# TBCC (Tubulin folding cofactor C) in Equus caballus

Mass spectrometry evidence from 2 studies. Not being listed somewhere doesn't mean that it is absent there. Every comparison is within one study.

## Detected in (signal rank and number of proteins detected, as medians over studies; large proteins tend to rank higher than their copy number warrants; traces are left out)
• superficial digital flexor tendon	no. 1500 of 4600 (1 study)
• common digital extensor tendon	no. 1500 of 3800 (1 study)
• deep digital flexor tendon	no. 1500 of 3900 (1 study)
• right ventricle	no. 3000 of 4600 (1 study)
• right atrium	no. 3100 of 4800 (1 study)
• left ventricle	no. 3100 of 4500 (1 study)